# Type 2 versus type 1 fibres from human vastus lateralis before training (placebo group)

Single fibres from vastus lateralis biopsies of young men were typed by western blot for myosin heavy chain and pooled into type 2 (fast) and type 1 (slow) samples, here taken before sprint interval training in the placebo group. Fast and slow fibres express distinct isoforms of contractile and calcium-handling proteins and differ in metabolic profile.

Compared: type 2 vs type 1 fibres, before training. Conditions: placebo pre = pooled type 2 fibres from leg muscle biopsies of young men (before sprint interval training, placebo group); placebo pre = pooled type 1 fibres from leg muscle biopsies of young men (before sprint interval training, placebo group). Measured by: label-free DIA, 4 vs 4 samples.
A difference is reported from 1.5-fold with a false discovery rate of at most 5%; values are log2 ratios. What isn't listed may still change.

Of 1831 proteins compared, 92 were higher and 149 lower in “placebo pre” than in “placebo pre”.

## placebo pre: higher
gene	protein_name	log2_fold_change	consistent_replicates
TNNT3	Troponin T, fast skeletal muscle	+5.1	4/4
MYH2	Myosin-2	+5.0	4/4
UTRN	Utrophin	+4.8	3/3
TNNI2	Troponin I, fast skeletal muscle	+4.7	4/4
TNNC2	Troponin C, skeletal muscle	+4.5	4/4
MYH1	Myosin-1	+4.1	4/4
MYBPC2	Myosin-binding protein C, fast-type	+3.8	4/4
MYL11	Myosin regulatory light chain 11	+3.5	4/4
ACTN3	Alpha-actinin-3	+3.1	4/4
PRKAG3	5'-AMP-activated protein kinase subunit gamma-3	+2.1	2/2
CD38	ADP-ribosyl cyclase/cyclic ADP-ribose hydrolase 1	+1.9	3/3
MYH13	Myosin-13	+1.9	4/4
PDLIM7	PDZ and LIM domain protein 7	+1.6	4/4
METTL26	Methyltransferase-like 26	+1.6	3/3
NIBAN1	Protein Niban 1	+1.6	3/3
ATP2A1	Sarcoplasmic/endoplasmic reticulum calcium ATPase 1	+1.5	4/4
LDHA	L-lactate dehydrogenase A chain	+1.5	4/4
TARS3	Threonine--tRNA ligase 2, cytoplasmic	+1.4	3/3
SUGT1	Protein SGT1 homolog	+1.4	4/4
ENO2	Gamma-enolase	+1.3	4/4
PHKA1	Phosphorylase b kinase regulatory subunit alpha, skeletal muscle isoform	+1.3	4/4
MYL1	Myosin light chain 1/3, skeletal muscle isoform	+1.3	4/4
ARPC5L	Actin-related protein 2/3 complex subunit 5-like protein	+1.3	4/4
PPP1R27	Protein phosphatase 1 regulatory subunit 27	+1.3	4/4
SLC16A3	Monocarboxylate transporter 4	+1.2	4/4
CARNS1	Carnosine synthase 1	+1.2	3/3
GPD2	Glycerol-3-phosphate dehydrogenase, mitochondrial	+1.2	4/4
ERP44	Endoplasmic reticulum resident protein 44	+1.2	4/4
PHKG1	Phosphorylase b kinase gamma catalytic chain, skeletal muscle/heart isoform	+1.1	4/4
CCDC124	Coiled-coil domain-containing protein 124	+1.1	4/4
FHL1	Four and a half LIM domains protein 1	+1.1	4/4
GMPR	GMP reductase 1	+1.1	4/4
AK1	Adenylate kinase isoenzyme 1	+1.1	4/4
MAP2K3	Dual specificity mitogen-activated protein kinase kinase 3	+1.1	4/4
AARSD1	Alanyl-tRNA editing protein Aarsd1	+1.0	4/4
PHKB	Phosphorylase b kinase regulatory subunit beta	+1.0	4/4
USP24	Ubiquitin carboxyl-terminal hydrolase 24	+1.0	4/4
DEPTOR	DEP domain-containing mTOR-interacting protein	+1.0	4/4
PHYKPL	5-phosphohydroxy-L-lysine phospho-lyase	+1.0	4/4
UNC45B	Protein unc-45 homolog B	+1.0	4/4
NTPCR	Cancer-related nucleoside-triphosphatase	+1.0	4/4
GAPDH	Glyceraldehyde-3-phosphate dehydrogenase	+1.0	4/4
SH3GLB2	Endophilin-B2	+1.0	4/4
TMX1	Thioredoxin-related transmembrane protein 1	+1.0	4/4
NXN	Nucleoredoxin	+1.0	4/4
CASQ1	Calsequestrin-1	+0.9	4/4
BPGM	Bisphosphoglycerate mutase	+0.9	4/4
TMT1A	Thiol S-methyltransferase TMT1A	+0.9	4/4
SERPINF2	Alpha-2-antiplasmin	+0.9	4/4
PGK1	Phosphoglycerate kinase 1	+0.9	4/4
TMEM38B	Trimeric intracellular cation channel type B	+0.9	4/4
NDUFAF4	NADH dehydrogenase [ubiquinone] 1 alpha subcomplex assembly factor 4	+0.9	4/4
NT5C1A	Cytosolic 5'-nucleotidase 1A	+0.9	4/4
ALDH1L1	Cytosolic 10-formyltetrahydrofolate dehydrogenase	+0.9	4/4
PRKAB2	5'-AMP-activated protein kinase subunit beta-2	+0.8	4/4
SEC23IP	SEC23-interacting protein	+0.8	4/4
JPH1	Junctophilin-1	+0.8	4/4
PYGM	Glycogen phosphorylase, muscle form	+0.8	4/4
DNPH1	5-hydroxymethyl-dUMP N-hydrolase	+0.8	4/4
CACNG1	Voltage-dependent calcium channel gamma-1 subunit	+0.8	4/4
CACNA1S	Voltage-dependent L-type calcium channel subunit alpha-1S	+0.8	4/4
SMTNL2	Smoothelin-like protein 2	+0.8	4/4
TPM1	Tropomyosin alpha-1 chain	+0.8	4/4
PPP1R3A	Protein phosphatase 1 regulatory subunit 3A	+0.7	4/4
CACNB1	Voltage-dependent L-type calcium channel subunit beta-1	+0.7	4/4
PGAM2	Phosphoglycerate mutase 2	+0.7	4/4
AGL	Glycogen debranching enzyme	+0.7	4/4
NEK7	Serine/threonine-protein kinase Nek7	+0.7	4/4
ALDOA	Fructose-bisphosphate aldolase A	+0.7	4/4
ENO3	Beta-enolase	+0.7	4/4
SGCB	Beta-sarcoglycan	+0.7	4/4
DDAH1	N(G),N(G)-dimethylarginine dimethylaminohydrolase 1	+0.7	4/4
LMAN1	Protein ERGIC-53	+0.7	4/4
TECR	Very-long-chain enoyl-CoA reductase	+0.7	4/4
CMBL	Carboxymethylenebutenolidase homolog	+0.7	4/4
CD59	CD59 glycoprotein	+0.7	4/4
GPD1	Glycerol-3-phosphate dehydrogenase [NAD(+)], cytoplasmic	+0.7	4/4
PFKM	ATP-dependent 6-phosphofructokinase, muscle type	+0.7	4/4
ADSL	Adenylosuccinate lyase	+0.6	4/4
RYR1	Ryanodine receptor 1	+0.6	4/4
PRELP	Prolargin	+0.6	4/4
TMEM205	Transmembrane protein 205	+0.6	4/4
NPEPL1	Probable aminopeptidase NPEPL1	+0.6	4/4
PPP3CB	Serine/threonine-protein phosphatase 2B catalytic subunit beta isoform	+0.6	4/4
HOMER1	Homer protein homolog 1	+0.6	4/4
NAMPT	Nicotinamide phosphoribosyltransferase	+0.6	4/4
GPI	Glucose-6-phosphate isomerase	+0.6	4/4
KYAT1	Kynurenine--oxoglutarate transaminase 1	+0.6	4/4
MAPK12	Mitogen-activated protein kinase 12	+0.6	4/4
HACD1	Very-long-chain (3R)-3-hydroxyacyl-CoA dehydratase 1	+0.6	4/4
PRKAA2	5'-AMP-activated protein kinase catalytic subunit alpha-2	+0.6	4/4
SPTA1	Spectrin alpha chain, erythrocytic 1	+0.6	4/4

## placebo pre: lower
gene_name	protein	log2_fold_change	consistent_replicates
MYL3	Myosin light chain 3	-5.6	4/4
MYL5	Myosin light chain 5	-5.6	4/4
TNNI1	Troponin I, slow skeletal muscle	-5.4	4/4
TNNC1	Troponin C, slow skeletal and cardiac muscles	-5.4	4/4
MYL2	Myosin regulatory light chain 2, ventricular/cardiac muscle isoform	-5.1	4/4
TNNT1	Troponin T, slow skeletal muscle	-4.8	4/4
ATP2A2	Sarcoplasmic/endoplasmic reticulum calcium ATPase 2	-4.5	4/4
TPM3	Tropomyosin alpha-3 chain	-4.3	4/4
MYL6B	Myosin light chain 6B	-4.3	4/4
MYH6	Myosin-6	-4.3	4/4
MYH7	Myosin-7	-3.8	4/4
MYOZ2	Myozenin-2	-3.2	4/4
COX7A1	Cytochrome c oxidase subunit 7A1, mitochondrial	-2.9	4/4
LDHB	L-lactate dehydrogenase B chain	-2.8	4/4
H3C1/H3-3A/H3C15	Histone H3.1	-2.7	4/4
COX7A2	Cytochrome c oxidase subunit 7A2, mitochondrial	-2.7	4/4
RPS8	Small ribosomal subunit protein eS8	-2.5	2/2
SOD3	Extracellular superoxide dismutase [Cu-Zn]	-2.5	4/4
DPT	Dermatopontin	-2.4	4/4
ATP5MK	ATP synthase F(0) complex subunit k, mitochondrial	-2.4	4/4
H4C1	Histone H4	-2.3	4/4
DNM2	Dynamin-2	-2.2	4/4
NDUFA4	Cytochrome c oxidase subunit NDUFA4	-2.2	4/4
COX6B1	Cytochrome c oxidase subunit 6B1	-2.1	4/4
NDUFA3	NADH dehydrogenase [ubiquinone] 1 alpha subcomplex subunit 3	-2.0	3/3
PDLIM1	PDZ and LIM domain protein 1	-2.0	4/4
SDHD	Succinate dehydrogenase [ubiquinone] cytochrome b small subunit, mitochondrial	-2.0	4/4
ATP5PF	ATP synthase peripheral stalk subunit F6, mitochondrial	-1.9	4/4
NDUFB1	NADH dehydrogenase [ubiquinone] 1 beta subcomplex subunit 1	-1.9	4/4
COX17	Cytochrome c oxidase copper chaperone	-1.9	4/4
LYZ	Lysozyme C	-1.9	4/4
MACROH2A1	Core histone macro-H2A.1	-1.8	2/2
H2AC4/H2AC11/H2AC7/…	Histone H2A type 1-B/E	-1.8	4/4
CASQ2	Calsequestrin-2	-1.8	4/4
ATP5MJ	ATP synthase F(0) complex subunit j, mitochondrial	-1.8	4/4
PKP1	Plakophilin-1	-1.7	4/4
HSPB6	Heat shock protein beta-6	-1.7	4/4
ATP5MG	ATP synthase F(0) complex subunit g, mitochondrial	-1.6	4/4
ATP1B4	Protein ATP1B4	-1.6	4/4
S100A14	Protein S100-A14	-1.6	4/4
DPYSL3	Dihydropyrimidinase-related protein 3	-1.6	4/4
MMAB	Corrinoid adenosyltransferase MMAB	-1.5	4/4
SMPX	Small muscular protein	-1.5	4/4
RAB9A	Ras-related protein Rab-9A	-1.5	3/3
S100A8	Protein S100-A8	-1.5	4/4
NDUFC1	NADH dehydrogenase [ubiquinone] 1 subunit C1, mitochondrial	-1.5	2/2
AKR1C3	Aldo-keto reductase family 1 member C3	-1.5	4/4
COX6C	Cytochrome c oxidase subunit 6C	-1.4	4/4
ARPP19	cAMP-regulated phosphoprotein 19	-1.4	4/4
JUP	Junction plakoglobin	-1.4	4/4
DCXR	L-xylulose reductase	-1.4	4/4
GLRX5	Glutaredoxin-related protein 5, mitochondrial	-1.4	4/4
DSP	Desmoplakin	-1.4	4/4
IDI2	Isopentenyl-diphosphate delta-isomerase 2	-1.3	4/4
ETFB	Electron transfer flavoprotein subunit beta	-1.3	4/4
GBP2	Guanylate-binding protein 2	-1.3	3/3
NCCRP1	F-box only protein 50	-1.3	4/4
ABHD11	sn-1-specific diacylglycerol lipase ABHD11	-1.3	4/4
ATP6V1H	V-type proton ATPase subunit H	-1.2	4/4
APOD	Apolipoprotein D	-1.2	4/4
MICOS13	MICOS complex subunit MIC13	-1.2	4/4
MCEE	Methylmalonyl-CoA epimerase, mitochondrial	-1.2	4/4
AZGP1	Zinc-alpha-2-glycoprotein	-1.2	4/4
PGM5	Phosphoglucomutase-like protein 5	-1.2	4/4
MUSTN1	Musculoskeletal embryonic nuclear protein 1	-1.2	4/4
MIF	Macrophage migration inhibitory factor	-1.2	4/4
GGH	Gamma-glutamyl hydrolase	-1.2	4/4
NDUFA2	NADH dehydrogenase [ubiquinone] 1 alpha subcomplex subunit 2	-1.2	4/4
MYOM3	Myomesin-3	-1.2	4/4
CYB5R1	NADH-cytochrome b5 reductase 1	-1.2	4/4
UQCR10	Cytochrome b-c1 complex subunit 9	-1.2	4/4
FUNDC2	FUN14 domain-containing protein 2	-1.1	4/4
FAM98B	Protein FAM98B	-1.1	4/4
ATP5ME	ATP synthase F(0) complex subunit e, mitochondrial	-1.1	4/4
CD36	Platelet glycoprotein 4	-1.1	4/4
HEBP2	Heme-binding protein 2	-1.1	4/4
CAV2	Caveolin-2	-1.1	4/4
PSMB6	Proteasome subunit beta type-6	-1.1	4/4
FABP3	Fatty acid-binding protein, heart	-1.1	4/4
MDH1	Malate dehydrogenase, cytoplasmic	-1.1	4/4
APOC3	Apolipoprotein C-III	-1.0	4/4
COX5B	Cytochrome c oxidase subunit 5B, mitochondrial	-1.0	4/4
ECH1	Delta(3,5)-Delta(2,4)-dienoyl-CoA isomerase, mitochondrial	-1.0	4/4
UBL5	Ubiquitin-like protein 5	-1.0	3/3
RPS11	Small ribosomal subunit protein uS17	-1.0	4/4
RPS28	Small ribosomal subunit protein eS28	-1.0	4/4
ACADS	Short-chain specific acyl-CoA dehydrogenase, mitochondrial	-1.0	4/4
S100A9	Protein S100-A9	-1.0	4/4
ATP5MF	ATP synthase F(0) complex subunit f, mitochondrial	-1.0	4/4
SYPL1	Synaptophysin-like protein 1	-0.9	4/4
MCU	Calcium uniporter protein, mitochondrial	-0.9	4/4
UQCRB	Cytochrome b-c1 complex subunit 7	-0.9	4/4
LYRM7	Complex III assembly factor LYRM7	-0.9	4/4
ETFA	Electron transfer flavoprotein subunit alpha, mitochondrial	-0.9	4/4
AKR1C2	Aldo-keto reductase family 1 member C2	-0.9	4/4
ACAT1	Acetyl-CoA acetyltransferase, mitochondrial	-0.9	4/4
ALDH1A1	Aldehyde dehydrogenase 1A1	-0.9	4/4
MCCC1	Methylcrotonoyl-CoA carboxylase subunit alpha, mitochondrial	-0.9	4/4
HADHB	Trifunctional enzyme subunit beta, mitochondrial	-0.9	4/4
NDUFB5	NADH dehydrogenase [ubiquinone] 1 beta subcomplex subunit 5, mitochondrial	-0.9	4/4
AK3	GTP:AMP phosphotransferase AK3, mitochondrial	-0.9	4/4
MAOA	Amine oxidase [flavin-containing] A	-0.9	3/3
NDUFS6	NADH dehydrogenase [ubiquinone] iron-sulfur protein 6, mitochondrial	-0.9	4/4
PFN2	Profilin-2	-0.8	4/4
SNTB2	Beta-2-syntrophin	-0.8	4/4
CPA4	Carboxypeptidase A4	-0.8	4/4
DDX20	Probable ATP-dependent RNA helicase DDX20	-0.8	4/4
ALDH5A1	Succinate-semialdehyde dehydrogenase, mitochondrial	-0.8	4/4
MYOT	Myotilin	-0.8	4/4
ARG1	Arginase-1	-0.8	4/4
GPD1L	Glycerol-3-phosphate dehydrogenase 1-like protein	-0.8	4/4
ATP5F1A	ATP synthase F(1) complex subunit alpha, mitochondrial	-0.8	4/4
VDAC3	Non-selective voltage-gated ion channel VDAC3	-0.8	4/4
COX5A	Cytochrome c oxidase subunit 5A, mitochondrial	-0.8	4/4
HADHA	Trifunctional enzyme subunit alpha, mitochondrial	-0.8	4/4
PHB2	Prohibitin-2	-0.8	4/4
UQCRQ	Cytochrome b-c1 complex subunit 8	-0.7	4/4
UBB/UBC/RPS27A/…	Polyubiquitin-B	-0.7	4/4
NNT	NAD(P) transhydrogenase, mitochondrial	-0.7	4/4
CTSD	Cathepsin D	-0.7	4/4
ALDH2	Aldehyde dehydrogenase, mitochondrial	-0.7	4/4
COQ8A	Atypical kinase COQ8A, mitochondrial	-0.7	4/4
IDI1	Isopentenyl-diphosphate Delta-isomerase 1	-0.7	4/4
HSPD1	60 kDa heat shock protein, mitochondrial	-0.7	4/4
GATD3	Glutamine amidotransferase-like class 1 domain-containing protein 3, mitochondrial	-0.7	4/4
VDAC1	Non-selective voltage-gated ion channel VDAC1	-0.7	4/4
SLC25A20	Mitochondrial carnitine/acylcarnitine carrier protein	-0.7	4/4
BZW2	eIF5-mimic protein 1	-0.7	4/4
ACAA2	3-ketoacyl-CoA thiolase, mitochondrial	-0.7	4/4
EPB41L2	Band 4.1-like protein 2	-0.7	4/4
NDUFB3	NADH dehydrogenase [ubiquinone] 1 beta subcomplex subunit 3	-0.7	4/4
NDUFC2	NADH dehydrogenase [ubiquinone] 1 subunit C2	-0.7	4/4
RAB5B	Ras-related protein Rab-5B	-0.6	4/4
SLC25A3	Solute carrier family 25 member 3	-0.6	4/4
HSD17B10	3-hydroxyacyl-CoA dehydrogenase type-2	-0.6	4/4
MAOB	Amine oxidase [flavin-containing] B	-0.6	4/4
PSMB5	Proteasome subunit beta type-5	-0.6	4/4
ACOT2	Acyl-coenzyme A thioesterase 2, mitochondrial	-0.6	4/4
ASAH1	Acid ceramidase	-0.6	4/4
CRAT	Carnitine O-acetyltransferase	-0.6	4/4
ACADM	Medium-chain specific acyl-CoA dehydrogenase, mitochondrial	-0.6	4/4
PLIN4	Perilipin-4	-0.6	4/4
CIRBP	Cold-inducible RNA-binding protein	-0.6	4/4
NDUFV2	NADH dehydrogenase [ubiquinone] flavoprotein 2, mitochondrial	-0.6	4/4
ATP5F1C	ATP synthase F(1) complex subunit gamma, mitochondrial	-0.6	4/4
ALDH9A1	4-trimethylaminobutyraldehyde dehydrogenase	-0.6	4/4
MT-CO2	Cytochrome c oxidase subunit 2	-0.6	4/4
HSDL2	Hydroxysteroid dehydrogenase-like protein 2	-0.6	4/4

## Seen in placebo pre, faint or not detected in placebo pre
symbol	protein_name	replicates_detected
PLGRKT	Plasminogen receptor (KT)	4/4

Fast isoforms of myosin heavy chain, troponins, myosin-binding protein C and SERCA1 (ATP2A1) are higher in type 2 fibres, while slow myosin heavy chain MYH7, slow troponins and slow myosin light chains, SERCA2 and myozenin-2 are lower. Glycolytic enzymes such as LDHA, PFKM and PYGM are higher in type 2 fibres, whereas LDHB and several cytochrome c oxidase subunits are lower, fitting the glycolytic versus oxidative character of the two types.